**XP_020951690.1 (tubulin beta-6 chain) in Sus scrofa**

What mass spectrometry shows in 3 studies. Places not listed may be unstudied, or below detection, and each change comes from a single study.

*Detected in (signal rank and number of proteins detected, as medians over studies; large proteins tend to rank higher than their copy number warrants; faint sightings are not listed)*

  muscle satellite cells [rank 280 of 2700 (1 study)]
  skeletal muscle [rank 600 of 1800 (2 studies, 220 to 970)]
  skeletal muscle (thigh) [rank 720 of 1700 (1 study)]
  skeletal muscle (upper arm) [rank 800 of 1600 (1 study)]

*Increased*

  skeletal muscle of domestic pigs; DMD exon 52 deletion vs wild type, younger than 1 week: 6.7x (n=4)